Title: Caenorhabditis elegans ttr-24 (TransThyretin-Related family domain)

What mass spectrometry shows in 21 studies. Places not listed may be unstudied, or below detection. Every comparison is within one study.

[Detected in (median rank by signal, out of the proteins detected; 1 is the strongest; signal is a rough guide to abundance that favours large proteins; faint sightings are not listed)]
- dauer larva	#730 of 3100 (1 study)
- whole body	#990 of 5100 (4 studies, 590 to 1400)
- whole organism	#1000 of 4100 (6 studies, 250 to 2300)
- whole worm	#750 of 1400 (1 study)
- larva	#1100 of 3300 (1 study)
- whole animal	#1400 of 4700 (4 studies, 1200 to 1800)
- adult worm	#1100 of 2100 (1 study)
- young adult	#2100 of 5200 (2 studies, 1700 to 2500)
- intestine	#1400 of 2100 (1 study)
- gonad	#1800 of 2700 (1 study)

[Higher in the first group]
- single whole adult Caenorhabditis elegans worms | adult day 10 vs adult day 1 | 10× (n=10)
- single whole adult Caenorhabditis elegans worms | adult day 5 vs adult day 1 | 7.2× (n=11)
- whole L1 larvae of Caenorhabditis elegans lin-52(n771) mutants | UV-B (60 mJ/cm2, 6 h) vs mock treatment | 1.7× (n=5)
- insoluble protein aggregates from Caenorhabditis elegans | day 6 vs day 0, wild type | 4× (n=3)
- whole adult C. elegans worms | day 15 vs day 1 of adulthood, wild type | 2× (n=4)
- whole adult Caenorhabditis elegans worms fed E. coli HT115 | adult day 12 vs adult day 2, both control RNAi | 2.8× (n=5)

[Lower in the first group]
- single whole aged Caenorhabditis elegans worms | mobility class C vs mobility class A | 6.3× (n=10)
- single whole aged Caenorhabditis elegans worms | mobility class C vs mobility class B | 5.8× (n=10)
- whole daf-2(e1370) mutant Caenorhabditis elegans larvae | L3 larvae (exiting dauer) vs dauer larvae | 2.9× (n=3)

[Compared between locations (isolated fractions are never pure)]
- Caenorhabditis elegans | gonad vs intestine, single-worm tissue | 2.6× lower (n=6)